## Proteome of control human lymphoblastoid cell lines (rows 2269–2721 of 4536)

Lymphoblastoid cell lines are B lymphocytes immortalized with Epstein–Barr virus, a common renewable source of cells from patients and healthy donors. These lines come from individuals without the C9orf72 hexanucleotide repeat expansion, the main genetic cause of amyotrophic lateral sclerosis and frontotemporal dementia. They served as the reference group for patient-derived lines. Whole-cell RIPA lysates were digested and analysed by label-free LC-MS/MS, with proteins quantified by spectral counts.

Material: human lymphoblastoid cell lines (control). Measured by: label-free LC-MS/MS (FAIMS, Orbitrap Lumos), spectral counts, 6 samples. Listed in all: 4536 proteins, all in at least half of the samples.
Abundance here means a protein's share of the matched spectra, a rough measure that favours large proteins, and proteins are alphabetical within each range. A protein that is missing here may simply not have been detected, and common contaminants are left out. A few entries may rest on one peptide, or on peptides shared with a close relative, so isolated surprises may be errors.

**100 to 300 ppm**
  Palmitoyl-protein thioesterase ABHD10, mitochondrial (ABHD10)
  Short/branched chain specific acyl-CoA dehydrogenase, mitochondrial (ACADSB)
  Adhesion G protein-coupled receptor E5 (ADGRE5)
  1-acyl-sn-glycerol-3-phosphate acyltransferase gamma (AGPAT3)
  CD166 antigen (ALCAM)
  Delta-1-pyrroline-5-carboxylate dehydrogenase, mitochondrial (ALDH4A1)
  THO complex subunit 4 (ALYREF)
  Actin-related protein 2/3 complex subunit 1A (ARPC1A)
  Actin-related protein 2/3 complex subunit 5-like protein (ARPC5L)
  ATP synthase F(1) complex subunit delta, mitochondrial (ATP5F1D)
  ATP synthase F(0) complex subunit e, mitochondrial (ATP5ME)
  ATP synthase F(0) complex subunit k, mitochondrial (ATP5MK)
  V-type proton ATPase subunit F (ATP6V1F)
  Branched-chain-amino-acid aminotransferase, cytosolic (BCAT1)
  Mitochondrial chaperone BCS1 (BCS1L)
  BolA-like protein 2 (BOLA2)
  Lys-63-specific deubiquitinase BRCC36 (BRCC3)
  Bone marrow stromal antigen 2 (BST2)
  Protein C10 (C12orf57)
  Carbonic anhydrase 2 (CA2)
  Cyclin-T1 (CCNT1)
  CD2 antigen cytoplasmic tail-binding protein 2 (CD2BP2)
  CDGSH iron-sulfur domain-containing protein 2 (CISD2)
  Creatine kinase B-type (CKB)
  Methylosome subunit pICln (CLNS1A)
  Lipid scramblase CLPTM1L (CLPTM1L)
  CCR4-NOT transcription complex subunit 9 (CNOT9)
  Conserved oligomeric Golgi complex subunit 4 (COG4)
  COMM domain-containing protein 4 (COMMD4)
  COMM domain-containing protein 8 (COMMD8)
  Ubiquinone biosynthesis protein COQ9, mitochondrial (COQ9)
  Cytochrome c oxidase subunit 5B, mitochondrial (COX5B)
  Carnitine O-palmitoyltransferase 1, liver isoform (CPT1A)
  Beta/gamma crystallin domain-containing protein 1 (CRYBG1)
  Cleavage stimulation factor subunit 2 tau variant (CSTF2T)
  Cytochrome c1, heme protein, mitochondrial (CYC1)
  Dynactin subunit 4 (DCTN4)
  Probable ATP-dependent RNA helicase DDX60 (DDX60)
  Dihydrofolate reductase (DHFR)
  Dihydroorotate dehydrogenase (quinone), mitochondrial (DHODH)
  ATP-dependent DNA/RNA helicase DHX36 (DHX36)
  DnaJ homolog subfamily C member 2 (DNAJC2)
  Docking protein 1 (DOK1)
  Nondiscriminating glutamyl-tRNA synthetase EARS2, mitochondrial (EARS2)
  Eukaryotic translation initiation factor 1A, X-chromosomal (EIF1AX/EIF1AY)
  Elongin-B (ELOB)
  DNA excision repair protein ERCC-6-like (ERCC6L)
  Endoplasmic reticulum-Golgi intermediate compartment protein 3 (ERGIC3)
  Tumor necrosis factor receptor superfamily member 6 (FAS)
  F-BAR and double SH3 domains protein 2 (FCHSD2)
  FYVE, RhoGEF and PH domain-containing protein 2 (FGD2)
  FLYWCH family member 2 (FLYWCH2)
  UDP-glucose 4-epimerase (GALE)
  Galactokinase (GALK1)
  Glucose-induced degradation protein 8 homolog (GID8)
  Golgi phosphoprotein 3 (GOLPH3)
  Gasdermin-D (GSDMD)
  Gelsolin (GSN)
  General transcription factor 3C polypeptide 1 (GTF3C1)
  Histone H1.4 (H1-4)
  3-hydroxyisobutyrate dehydrogenase, mitochondrial (HIBADH)
  Adenosine 5'-monophosphoramidase HINT2 (HINT2)
  Hydroxymethylglutaryl-CoA lyase, mitochondrial (HMGCL)
  Gamma-interferon-inducible lysosomal thiol reductase (IFI30)
  Interferon-induced protein 44 (IFI44)
  Interferon-induced protein 44-like (IFI44L)
  Integrator complex subunit 9 (INTS9)
  Integrin alpha-L (ITGAL)
  Kinesin-like protein KIF13B (KIF13B)
  Chromosome-associated kinesin KIF4A (KIF4A)
  Kinesin-like protein KIFC1 (KIFC1)
  Ragulator complex protein LAMTOR3 (LAMTOR3)
  Glutathione S-transferase LANCL1 (LANCL1)
  Galectin-3 (LGALS3)
  LIM and senescent cell antigen-like-containing domain protein 1 (LIMS1)
  E3 ubiquitin-protein ligase LRSAM1 (LRSAM1)
  Protein LSM14 homolog B (LSM14B)
  U6 snRNA-associated Sm-like protein LSm2 (LSM2)
  U6 snRNA-associated Sm-like protein LSm3 (LSM3)
  LysM and putative peptidoglycan-binding domain-containing protein 2 (LYSMD2)
  Cation-dependent mannose-6-phosphate receptor (M6PR)
  Myocyte-specific enhancer factor 2D (MEF2D)
  Corrinoid adenosyltransferase MMAB (MMAB)
  Mortality factor 4-like protein 1 (MORF4L1)
  rRNA methyltransferase 3, mitochondrial (MRM3)
  Large ribosomal subunit protein uL16m (MRPL16)
  Large ribosomal subunit protein bL21m (MRPL21)
  Large ribosomal subunit protein bL28m (MRPL28)
  Large ribosomal subunit protein mL39 (MRPL39)
  Large ribosomal subunit protein mL49 (MRPL49)
  Large ribosomal subunit protein mL53 (MRPL53)
  Large ribosomal subunit protein bL9m (MRPL9)
  Small ribosomal subunit protein uS5m (MRPS5)
  Protein misato homolog 1 (MSTO1)
  Nuclear receptor coactivator 7 (NCOA7)
  Cytochrome c oxidase subunit NDUFA4 (NDUFA4)
  NADH dehydrogenase [ubiquinone] 1 alpha subcomplex assembly factor 4 (NDUFAF4)
  NADH dehydrogenase [ubiquinone] 1 beta subcomplex subunit 10 (NDUFB10)
  NADH dehydrogenase [ubiquinone] iron-sulfur protein 5 (NDUFS5)
  Negative elongation factor B (NELFB)
  NFU1 iron-sulfur cluster scaffold homolog, mitochondrial (NFU1)
  Protein NipSnap homolog 2 (NIPSNAP2)
  NOP protein chaperone 1 (NOPCHAP1)
  Origin recognition complex subunit 2 (ORC2)
  Esterase OVCA2 (OVCA2)
  Platelet-activating factor acetylhydrolase IB subunit alpha2 (PAFAH1B2)
  Protein PALS2 (PALS2)
  4'-phosphopantetheine phosphatase (PANK4)
  Gamma-parvin (PARVG)
  Pyruvate dehydrogenase protein X component, mitochondrial (PDHX)
  Peroxisomal membrane protein 11B (PEX11B)
  PHD finger protein 3 (PHF3)
  PITH domain-containing protein 1 (PITHD1)
  Pleckstrin homology domain-containing family O member 1 (PLEKHO1)
  Pogo transposable element with ZNF domain (POGZ)
  DNA-directed RNA polymerase II subunit RPB3 (POLR2C)
  POU domain, class 2, transcription factor 2 (POU2F2)
  Peptidyl-prolyl cis-trans isomerase E (PPIE)
  Serine/threonine-protein phosphatase 2B catalytic subunit beta isoform (PPP3CB)
  Serine/threonine-protein phosphatase 6 regulatory subunit 2 (PPP6R2)
  Mitochondrial ribonuclease P catalytic subunit (PRORP)
  Protein PRRC1 (PRRC1)
  26S proteasome non-ATPase regulatory subunit 9 (PSMD9)
  Proteasome activator complex subunit 4 (PSME4)
  Pseudouridine-5'-phosphatase (PUDP)
  Nicotinate-nucleotide pyrophosphorylase [carboxylating] (QPRT)
  Ras-related protein Rap-2b (RAP2B)
  Retinoblastoma-binding protein 5 (RBBP5)
  RNA-binding protein 3 (RBM3)
  RNA-binding protein 8A (RBM8A)
  DNA-binding protein REPIN1 (REPIN1)
  DNA-binding protein RFX5 (RFX5)
  Mitochondrial Rho GTPase 2 (RHOT2)
  Ribonuclease H2 subunit A (RNASEH2A)
  E3 ubiquitin-protein ligase RNF113A (RNF113A)
  E3 ubiquitin-protein ligase RNF181 (RNF181)
  Rho-associated protein kinase 2 (ROCK2)
  Large ribosomal subunit protein eL34 (RPL34)
  Large ribosomal subunit protein uL29 (RPL35)
  Small ribosomal subunit protein uS12 (RPS23)
  Small ribosomal subunit protein eS26 (RPS26)
  Ras-related protein R-Ras2 (RRAS2)
  Ribosomal RNA processing protein 1 homolog A (RRP1)
  Runt-related transcription factor 3 (RUNX3)
  Lysosome membrane protein 2 (SCARB2)
  Semaphorin-4A (SEMA4A)
  Splicing factor 3B subunit 4 (SF3B4)
  Neutral amino acid transporter A (SLC1A4)
  Mitochondrial thiamine pyrophosphate carrier (SLC25A19)
  Schlafen family member 5 (SLFN5)
  Serine/arginine-rich splicing factor 3 (SRSF3)
  RNA polymerase II subunit A C-terminal domain phosphatase SSU72 (SSU72)
  STAM-binding protein (STAMBP)
  Signal-transducing adaptor protein 1 (STAP1)
  Serine/threonine-protein kinase 38-like (STK38L)
  Syntaxin-12 (STX12)
  Synergin gamma (SYNRG)
  Translational activator of cytochrome c oxidase 1 (TACO1)
  Very-long-chain enoyl-CoA reductase (TECR)
  Tuftelin-interacting protein 11 (TFIP11)
  Transducin-like enhancer protein 3 (TLE3)
  Transmembrane 9 superfamily member 2 (TM9SF2)
  Transmembrane emp24 domain-containing protein 9 (TMED9)
  Tumor necrosis factor alpha-induced protein 3 (TNFAIP3)
  TNFAIP3-interacting protein 1 (TNIP1)
  TRAF3-interacting JNK-activating modulator (TRAF3IP3)
  Thiosulfate sulfurtransferase (TST)
  Speckle targeted PIP5K1A-regulated poly(A) polymerase (TUT1)
  Thioredoxin domain-containing protein 12 (TXNDC12)
  Ubiquitin-conjugating enzyme E2 E2 (UBE2E2)
  Ubiquitin-conjugating enzyme E2 H (UBE2H)
  Ubiquitin carboxyl-terminal hydrolase isozyme L1 (UCHL1)
  Cytochrome b-c1 complex subunit 6, mitochondrial (UQCRH)
  Vacuolar protein-sorting-associated protein 25 (VPS25)
  Vacuolar protein sorting-associated protein VTA1 homolog (VTA1)
  WASH complex subunit 2A (WASHC2A/WASHC2C)
  WD repeat-containing protein 26 (WDR26)
  WD repeat-containing protein 82 (WDR82)
  Pre-mRNA-splicing regulator WTAP (WTAP)
  Threonylcarbamoyl-AMP synthase (YRDC)
  Transcriptional repressor protein YY1 (YY1)
  Zinc finger protein 318 (ZNF318)

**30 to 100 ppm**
  Acyl-coenzyme A thioesterase 2, mitochondrial (ACOT2)
  Acetyl-coenzyme A synthetase 2-like, mitochondrial (ACSS1)
  Actin-related protein 10 (ACTR10)
  Beta-centractin (ACTR1B)
  2-aminoethanethiol dioxygenase (ADO)
  ADP-ribosylhydrolase ARH1 (ADPRH)
  A-kinase anchor protein 8 (AKAP8)
  Succinate-semialdehyde dehydrogenase, mitochondrial (ALDH5A1)
  Chitobiosyldiphosphodolichol beta-mannosyltransferase (ALG1)
  Anaphase-promoting complex subunit 7 (ANAPC7)
  Ankyrin repeat and LEM domain-containing protein 2 (ANKLE2)
  Ankyrin repeat domain-containing protein 13A (ANKRD13A)
  DNA dC->dU-editing enzyme APOBEC-3F (APOBEC3F)
  MICOS complex subunit MIC26 (APOO)
  Rho guanine nucleotide exchange factor 6 (ARHGEF6)
  ADP-ribosylation factor-like protein 2 (ARL2)
  PRA1 family protein 3 (ARL6IP5)
  Armadillo repeat-containing protein 1 (ARMC1)
  Sodium/potassium-transporting ATPase subunit beta-1 (ATP1B1)
  ATPase inhibitor, mitochondrial (ATP5IF1)
  Transcriptional regulator ATRX (ATRX)
  BRISC and BRCA1-A complex member 2 (BABAM2)
  Barrier-to-autointegration factor (BANF1)
  Branched-chain alpha-ketoacid dehydrogenase kinase (BCKDK)
  Vesicle transport protein SEC20 (BNIP1)
  Protein BUD31 homolog (BUD31)
  Calcium-regulated heat-stable protein 1 (CARHSP1)
  Caspase-1 (CASP1)
  Caspase-6 (CASP6)
  Coiled-coil and C2 domain-containing protein 1B (CC2D1B)
  Coiled-coil domain-containing protein 86 (CCDC86)
  Coiled-coil domain-containing protein 90B, mitochondrial (CCDC90B)
  Cyclin-dependent kinase 5 (CDK5)
  Phosphatidate cytidylyltransferase 2 (CDS2)
  Cilia- and flagella-associated protein 20 (CFAP20)
  CGG triplet repeat-binding protein 1 (CGGBP1)
  Mitochondrial intermembrane space import and assembly protein 40 (CHCHD4)
  Choline dehydrogenase, mitochondrial (CHDH)
  Charged multivesicular body protein 2b (CHMP2B)
  Chromatin target of PRMT1 protein (CHTOP)
  Probable cytosolic iron-sulfur protein assembly protein CIAO1 (CIAO1)
  Protein CIP2A (CIP2A)
  CDGSH iron-sulfur domain-containing protein 1 (CISD1)
  CCR4-NOT transcription complex subunit 11 (CNOT11)
  COP9 signalosome complex subunit 7b (COPS7B)
  Cysteine-rich protein 1 (CRIP1)
  Crooked neck-like protein 1 (CRNKL1)
  Casein kinase II subunit beta (CSNK2B)
  RNA polymerase II subunit A C-terminal domain phosphatase (CTDP1)
  Cullin-5 (CUL5)
  Protein CUSTOS (CUSTOS)
  Spliceosome-associated protein CWC15 homolog (CWC15)
  Cytochrome b5 (CYB5A)
  DCN1-like protein 1 (DCUN1D1)
  ATP-dependent RNA helicase DDX51 (DDX51)
  Probable ATP-dependent RNA helicase DDX52 (DDX52)
  Diacylglycerol kinase alpha (DGKA)
  Dehydrogenase/reductase SDR family member 4 (DHRS4/DHRS4L1)
  Dehydrogenase/reductase SDR family member 7 (DHRS7)
  Deoxyribonuclease-2-alpha (DNASE2)
  5-hydroxymethyl-dUMP N-hydrolase (DNPH1)
  Zinc finger protein ubi-d4 (DPF2)
  Dolichol-phosphate mannosyltransferase subunit 1 (DPM1)
  tRNA-dihydrouridine(47) synthase [NAD(P)(+)]-like (DUS3L)
  Cytoplasmic dynein 1 light intermediate chain 2 (DYNC1LI2)
  Dynein light chain 1, cytoplasmic (DYNLL1)
  Selenocysteine-specific elongation factor (EEFSEC)
  Elongation factor-like GTPase 1 (EFL1)
  EH domain-binding protein 1-like protein 1 (EHBP1L1)
  Histone-lysine N-methyltransferase EHMT1 (EHMT1)
  Eukaryotic translation initiation factor 1b (EIF1B)
  ETS-related transcription factor Elf-1 (ELF1)
  ER membrane protein complex subunit 2 (EMC2)
  Ribosomal RNA small subunit methyltransferase NEP1 (EMG1)
  Enhancer of rudimentary homolog (ERH)
  Endoplasmic reticulum metallopeptidase 1 (ERMP1)
  Extended synaptotagmin-2 (ESYT2)
  Exocyst complex component 4 (EXOC4)
  Exosome complex component RRP42 (EXOSC7)
  Exosome complex component RRP43 (EXOSC8)
  Coagulation factor XIII A chain (F13A1)
  Acyl-CoA 6-desaturase (FADS2)
  Protein FAM162A (FAM162A)
  Protein FAM3C (FAM3C)
  Adrenodoxin, mitochondrial (FDX1)
  Ferrochelatase, mitochondrial (FECH)
  Peptidyl-prolyl cis-trans isomerase FKBP11 (FKBP11)
  Fragile X messenger ribonucleoprotein 1 (FMR1)
  Protein farnesyltransferase/geranylgeranyltransferase type-1 subunit alpha (FNTA)
  GA-binding protein alpha chain (GABPA)
  N-acetylgalactosaminyltransferase 7 (GALNT7)
  DNA replication complex GINS protein PSF2 (GINS2)
  ARF GTPase-activating protein GIT1 (GIT1)
  N-acetylglucosamine-6-sulfatase (GNS)
  G patch domain-containing protein 4 (GPATCH4)
  5'-deoxynucleotidase HDDC2 (HDDC2)
  HEAT repeat-containing protein 3 (HEATR3)
  E3 ubiquitin-protein ligase HECTD1 (HECTD1)
  Probable E3 ubiquitin-protein ligase HERC4 (HERC4)
  HLA class II histocompatibility antigen, DP alpha 1 chain (HLA-DPA1)
  HLA class I histocompatibility antigen, alpha chain F (HLA-F)
  Signal peptide peptidase (HM13)
  Heat shock 70 kDa protein 6 (HSPA6)
  Isoamyl acetate-hydrolyzing esterase 1 homolog (IAH1)
  Intraflagellar transport protein 25 homolog (IFT25)
  Inositol polyphosphate 1-phosphatase (INPP1)
  Integrator complex subunit 11 (INTS11)
  Integrator complex subunit 14 (INTS14)
  Iron-sulfur cluster assembly enzyme ISCU (ISCU)
  Isochorismatase domain-containing protein 2 (ISOC2)
  Immunoglobulin J chain (JCHAIN)
  Uncharacterized protein KIAA1143 (KIAA1143)
  Uncharacterized protein KIAA2013 (KIAA2013)
  KIF-binding protein (KIFBP)
  Acyl-CoA:lysophosphatidylglycerol acyltransferase 1 (LPGAT1)
  Leucine-rich repeat-containing protein 41 (LRRC41)
  Large subunit GTPase 1 homolog (LSG1)
  Protein LSM14 homolog A (LSM14A)
  U6 snRNA-associated Sm-like protein LSm6 (LSM6)
  Protein LTV1 homolog (LTV1)
  Leucine zipper protein 1 (LUZP1)
  Mitotic spindle assembly checkpoint protein MAD1 (MAD1L1)
  Dual specificity mitogen-activated protein kinase kinase 3 (MAP2K3)
  MAP/microtubule affinity-regulating kinase 3 (MARK3)
  Midasin (MDN1)
  Mediator of RNA polymerase II transcription subunit 1 (MED1)
  Mediator of RNA polymerase II transcription subunit 15 (MED15)
  LRP chaperone MESD (MESD)
  Glutathione S-transferase 3, mitochondrial (MGST3)
  Methylthioribose-1-phosphate isomerase (MRI1)
  Large ribosomal subunit protein uL2m (MRPL2)
  Large ribosomal subunit protein mL55 (MRPL55)
  Large ribosomal subunit protein mL62 (MRPL58)
  Large ribosomal subunit protein mL66 (MRPS18A)
  Small ribosomal subunit protein bS6m (MRPS6)
  Mitochondrial fission process protein 1 (MTFP1)
  Phosphatidylinositol-3,5-bisphosphate 3-phosphatase MTMR6 (MTMR6)
  Nuclear receptor coactivator 5 (NCOA5)
  Nucleoporin NDC1 (NDC1)
  NADH dehydrogenase [ubiquinone] 1 beta subcomplex subunit 1 (NDUFB1)
  NADH dehydrogenase [ubiquinone] 1 beta subcomplex subunit 5, mitochondrial (NDUFB5)
  Negative elongation factor C/D (NELFCD)
  Negative elongation factor E (NELFE)
  Protein NipSnap homolog 3A (NIPSNAP3A)
  Nucleolar complex protein 4 homolog (NOC4L)
  Nucleolar protein 14 (NOP14)
  Nucleoplasmin-3 (NPM3)
  NAD(P)H dehydrogenase [quinone] 1 (NQO1)
  28S rRNA (cytosine-C(5))-methyltransferase (NSUN5)
  U8 snoRNA-decapping enzyme (NUDT16)
  Diphosphoinositol polyphosphate phosphohydrolase NUDT4B (NUDT4B/NUDT4)
  Nucleoporin NUP35 (NUP35)
  Nucleolar and spindle-associated protein 1 (NUSAP1)
  2'-5'-oligoadenylate synthase 1 (OAS1)
  Mitochondrial inner membrane protein OXA1L (OXA1L)
  Proteasomal ATPase-associated factor 1 (PAAF1)
  Lymphokine-activated killer T-cell-originated protein kinase (PBK)
  Protein polybromo-1 (PBRM1)
  Pre-mRNA cleavage complex 2 protein Pcf11 (PCF11)
  [Pyruvate dehydrogenase (acetyl-transferring)] kinase isozyme 3, mitochondrial (PDK3)
  Peroxisomal membrane protein PEX14 (PEX14)
  Peroxisomal membrane protein PEX16 (PEX16)
  Prefoldin subunit 1 (PFDN1)
  Prefoldin subunit 4 (PFDN4)
  Membrane-associated progesterone receptor component 1 (PGRMC1)
  PHD finger protein 6 (PHF6)
  14 kDa phosphohistidine phosphatase (PHPT1)
  PIH1 domain-containing protein 1 (PIH1D1)
  Peptidyl-prolyl cis-trans isomerase NIMA-interacting 1 (PIN1)
  Peptidyl-prolyl cis-trans isomerase NIMA-interacting 4 (PIN4)
  Phosphatidylinositol 5-phosphate 4-kinase type-2 gamma (PIP4K2C)
  DNA-directed RNA polymerase I subunit RPA2 (POLR1B)
  Peptidyl-prolyl cis-trans isomerase F, mitochondrial (PPIF)
  Peptidyl-prolyl cis-trans isomerase-like 3 (PPIL3)
  Inositol hexakisphosphate and diphosphoinositol-pentakisphosphate kinase 2 (PPIP5K2)
  Serine/threonine-protein phosphatase 2A 65 kDa regulatory subunit A beta isoform (PPP2R1B)
  Serine/threonine-protein phosphatase 2A 56 kDa regulatory subunit epsilon isoform (PPP2R5E)
  Palmitoyl-protein thioesterase 1 (PPT1)
  5'-AMP-activated protein kinase subunit beta-1 (PRKAB1)
  Proteasome subunit beta type-6 (PSMB6)
  Proteasome inhibitor PI31 subunit (PSMF1)
  Peptidyl-tRNA hydrolase 2, mitochondrial (PTRH2)
  Periodic tryptophan protein 1 homolog (PWP1)
  Pyrroline-5-carboxylate reductase 3 (PYCR3)
  KH domain-containing RNA-binding protein QKI (QKI)
  Ras-related protein Rab-35 (RAB35)
  Ras-related protein Rab-8B (RAB8B)
  Rab5 GDP/GTP exchange factor (RABGEF1)
  Rac GTPase-activating protein 1 (RACGAP1)
  UV excision repair protein RAD23 homolog A (RAD23A)
  Serine hydrolase RBBP9 (RBBP9)
  RNA-binding protein 28 (RBM28)
  Receptor expression-enhancing protein 5 (REEP5)
  RalBP1-associated Eps domain-containing protein 1 (REPS1)
  2-iminobutanoate/2-iminopropanoate deaminase (RIDA)
  E3 ubiquitin-protein ligase RNF114 (RNF114)
  Ribose-5-phosphate isomerase (RPIA)
  Large ribosomal subunit protein eL42 (RPL36A)
  Large ribosomal subunit protein P1 (RPLP1)
  Pseudouridylate synthase RPUSD2 (RPUSD2)
  Arginine/serine-rich coiled-coil protein 2 (RSRC2)
  Protein SAAL1 (SAAL1)
  SR-related and CTD-associated factor 4 (SCAF4)
  Scavenger receptor class B member 1 (SCARB1)
  Saccharopine dehydrogenase-like oxidoreductase (SCCPDH)
  Selenocysteine lyase (SCLY)
  Protein SCO1 homolog, mitochondrial (SCO1)
  Signal peptidase complex catalytic subunit SEC11A (SEC11A)
  Protein transport protein Sec61 subunit beta (SEC61B)
  Selenoprotein F (SELENOF)
  Selenoprotein H (SELENOH)
  Endophilin-A2 (SH3GL1)
  Shiftless antiviral inhibitor of ribosomal frameshifting protein (SHFL)
  Leucine-rich repeat protein SHOC-2 (SHOC2)
  Sedoheptulokinase (SHPK)
  Monocarboxylate transporter 1 (SLC16A1)
  ADP/ATP translocase 1 (SLC25A4)
  Mothers against decapentaplegic homolog 4 (SMAD4)
  SWI/SNF-related matrix-associated actin-dependent regulator of chromatin subfamily D member 1 (SMARCD1)
  Small nuclear ribonucleoprotein F (SNRPF)
  Sperm-associated antigen 5 (SPAG5)
  Spermatogenesis-associated serine-rich protein 2 (SPATS2)
  Signal peptidase complex subunit 3 (SPCS3)
  Putative methyltransferase C9orf114 (SPOUT1)
  Serine palmitoyltransferase 2 (SPTLC2)
  Splicing regulatory glutamine/lysine-rich protein 1 (SREK1)
  SRSF protein kinase 2 (SRPK2)
  Microtubule nucleation factor SSNA1 (SSNA1)
  Translocon-associated protein subunit alpha (SSR1)
  Stomatin (STOM)
  Syntaxin-17 (STX17)
  Syntaxin-5 (STX5)
  Surfeit locus protein 6 (SURF6)
  TBC1 domain family member 15 (TBC1D15)
  TBC1 domain family member 22A (TBC1D22A)
  Transcription elongation factor A protein-like 3 (TCEAL3)
  Transcription factor E2-alpha (TCF3)
  T-cell leukemia/lymphoma protein 1A (TCL1A)
  TRAF-interacting protein with FHA domain-containing protein A (TIFA)
  Fructose-2,6-bisphosphatase TIGAR (TIGAR)
  Mitochondrial import inner membrane translocase subunit Tim13 (TIMM13)
  Mitochondrial import inner membrane translocase subunit Tim9 (TIMM9)
  Complex I assembly factor TIMMDC1, mitochondrial (TIMMDC1)
  Translation machinery-associated protein 7 (TMA7)
  Transmembrane emp24 domain-containing protein 2 (TMED2)
  Transmembrane emp24 domain-containing protein 7 (TMED7)
  Voltage-gated monoatomic cation channel TMEM109 (TMEM109)
  Transmembrane protein 126A (TMEM126A)
  Transmembrane and ubiquitin-like domain-containing protein 1 (TMUB1)
  Tumor necrosis factor alpha-induced protein 8 (TNFAIP8)
  Torsin-3A (TOR3A)
  TP53-binding protein 1 (TP53BP1)
  TraB domain-containing protein (TRABD)
  E3 ubiquitin-protein ligase TRIM33 (TRIM33)
  Transient receptor potential cation channel subfamily V member 2 (TRPV2)
  Tetratricopeptide repeat protein 27 (TTC27)
  Transcription termination factor 2 (TTF2)
  Tubulin beta-8 chain (TUBB8)
  NEDD8-conjugating enzyme Ubc12 (UBE2M)
  Ubiquitin-conjugating enzyme E2 variant 1 (UBE2V1/UBE2V2)
  Putative E3 ubiquitin-protein ligase UBR7 (UBR7)
  UBX domain-containing protein 4 (UBXN4)
  Vesicle-associated membrane protein 7 (VAMP7)
  Vesicle-associated membrane protein-associated protein B/C (VAPB)
  Deubiquitinating protein VCPIP1 (VCPIP1)
  Vacuolar protein sorting-associated protein 33A (VPS33A)
  WW domain-containing adapter protein with coiled-coil (WAC)
  Tryptophan--tRNA ligase, mitochondrial (WARS2)
  5'-3' exoribonuclease 1 (XRN1)
  Tyrosine--tRNA ligase, mitochondrial (YARS2)
  Protein kinase C-binding protein 1 (ZMYND8)